**XP_020927605.1 – heterogeneous nuclear ribonucleoprotein H3 isoform X2 in Sus scrofa**

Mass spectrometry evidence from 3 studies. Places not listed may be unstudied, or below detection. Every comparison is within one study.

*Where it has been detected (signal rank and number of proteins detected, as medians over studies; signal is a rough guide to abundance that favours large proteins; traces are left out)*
muscle satellite cells — no. 800 of 2700 (1 study)
heart — no. 820 of 1700 (1 study)
skeletal muscle (thigh) — no. 1100 of 1700 (1 study)
skeletal muscle — no. 1100 of 1800 (2 studies, 940 to 1200)
skeletal muscle (upper arm) — no. 1100 of 1600 (1 study)